# PEX11E, Peroxisomal membrane protein 11E in Arabidopsis thaliana

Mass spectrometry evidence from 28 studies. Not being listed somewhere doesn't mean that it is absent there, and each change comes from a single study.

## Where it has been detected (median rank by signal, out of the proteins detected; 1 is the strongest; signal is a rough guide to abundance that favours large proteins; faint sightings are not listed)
• seed; rank 980 of 7800 (1 study)
• root; rank 1200 of 6600 (5 studies, 780 to 3900)
• seedling (Arabidopsis thaliana with Actinacidiphila bryophytorum); rank 760 of 2400 (1 study)
• seedling (Arabidopsis thaliana with Actinacidiphila cocklensis); rank 850 of 2400 (1 study)
• seedling; rank 1700 of 4000 (9 studies, middle half 1000 to 2300)
• cell suspension culture; rank 2000 of 4800 (1 study)
• cultured cells; rank 2300 of 5100 (2 studies, 1700 to 2800)
• shoot; rank 2500 of 6000 (3 studies, 1500 to 3300)
• rosette; rank 2800 of 4600 (2 studies, 2200 to 3300)
• whole plant; rank 3100 of 5500 (4 studies, 2200 to 5100)

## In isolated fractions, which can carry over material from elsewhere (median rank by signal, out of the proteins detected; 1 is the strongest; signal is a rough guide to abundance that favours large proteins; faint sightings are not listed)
• root, plasma membrane; rank 460 of 4800 (1 study)
• pollen, mitochondria; rank 220 of 880 (1 study)
• seed, polysomes; rank 900 of 5300 (1 study)
• inflorescence, nuclei-enriched extract; rank 920 of 3200 (1 study)
• seed, monosomes; rank 1700 of 6300 (1 study)

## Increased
• seeds of Arabidopsis thaliana accession Col-0; imbibed (48 h) vs after-ripened seeds, monosomal fraction: 4.8-fold (n=3)
• Arabidopsis thaliana Col-0 plants; carbon starvation vs control with carbon: 1.8-fold (n=4)
• Arabidopsis thaliana plants; nitrogen starvation vs control with nitrogen, in atg5 knockout: 1.5-fold (n=4)
• Arabidopsis thaliana plants; carbon starvation vs control with carbon, in atg7 knockout: 1.7-fold (n=4)

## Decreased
• seeds of Arabidopsis thaliana accession Cvi-0 vs seeds of Arabidopsis thaliana accession Col-0; Cvi-0 vs Col-0, imbibed seeds, monosomal fraction: 2.9-fold (n=3)
• seeds of Arabidopsis thaliana accession Cvi-0 vs seeds of Arabidopsis thaliana accession Col-0; Cvi-0 vs Col-0, imbibed seeds, polysomal fraction: 2.8-fold (n=3)

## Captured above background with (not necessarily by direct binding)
• mRACE affinity purifications from seedlings of Arabidopsis thaliana; mRACE pull-down of MTF-labelled mitochondria vs wild-type negative control, seedlings: 2.4-fold (n=4)